# SKP1 (SKP1-like protein 1), Oryza sativa

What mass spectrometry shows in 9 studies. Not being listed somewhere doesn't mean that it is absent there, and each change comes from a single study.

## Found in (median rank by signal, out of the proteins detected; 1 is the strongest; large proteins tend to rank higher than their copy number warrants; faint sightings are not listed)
• cultured cells — #140 of 1900 (1 study)
• shoot (Oryza sativa with Rhizoctonia solani) — #650 of 4300 (1 study)
• shoot — #770 of 4300 (1 study)
• seedling — #780 of 4200 (1 study)
• leaf — #1400 of 7500 (5 studies, 420 to 4100)
• anther — #900 of 1700 (1 study)
• seed — #2400 of 6000 (1 study)
• leaf (Oryza sativa with Magnaporthe oryzae) — #1500 of 2300 (1 study)

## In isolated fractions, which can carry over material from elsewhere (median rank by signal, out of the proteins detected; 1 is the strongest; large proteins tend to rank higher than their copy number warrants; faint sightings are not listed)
• shoot, extracellular vesicles — #1000 of 3900 (1 study)